CNP – 2',3'-cyclic-nucleotide 3'-phosphodiesterase in Chlorocebus sabaeus

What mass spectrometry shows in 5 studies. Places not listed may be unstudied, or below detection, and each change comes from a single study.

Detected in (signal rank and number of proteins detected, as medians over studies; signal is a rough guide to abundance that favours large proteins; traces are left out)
  COS-7 cells  #460 of 7900 (1 study)
  Vero E6 cells (Chlorocebus sabaeus with Severe acute respiratory syndrome coronavirus 2)  #530 of 4300 (4 studies, 400 to 1900)
  Vero E6 cells  #1100 of 5100 (2 studies, 410 to 1800)